## Burkholderia cenocepacia BCAL3489 – Histidine-specific methyltransferase SAM-dependent domain-containing protein [B4E6L9]

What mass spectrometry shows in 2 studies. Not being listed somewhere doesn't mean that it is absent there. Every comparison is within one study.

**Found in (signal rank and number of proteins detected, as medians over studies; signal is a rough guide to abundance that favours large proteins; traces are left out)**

- cultured cells [#280 of 1800 (1 study)]

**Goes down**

- pglL deletion vs wild type, in Burkholderia cenocepacia K56-2 whole cells grown in LB: 1.8× (n=5)
- OGC deletion vs wild type, in Burkholderia cenocepacia K56-2 whole cells grown in LB: 1.6× (n=5)